lpd – Dihydrolipoyl dehydrogenase in Rhizobium favelukesii [W6RBI9]

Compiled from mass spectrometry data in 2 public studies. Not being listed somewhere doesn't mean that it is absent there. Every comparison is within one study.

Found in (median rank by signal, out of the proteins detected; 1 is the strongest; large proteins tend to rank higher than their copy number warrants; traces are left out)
• cultured cells	#480 of 3300 (1 study)

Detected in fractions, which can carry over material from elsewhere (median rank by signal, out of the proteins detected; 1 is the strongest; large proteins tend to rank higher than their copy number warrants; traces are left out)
• cultured cells, membranes	#29 of 2800 (1 study)
• cultured cells, cytosol	#61 of 1800 (1 study)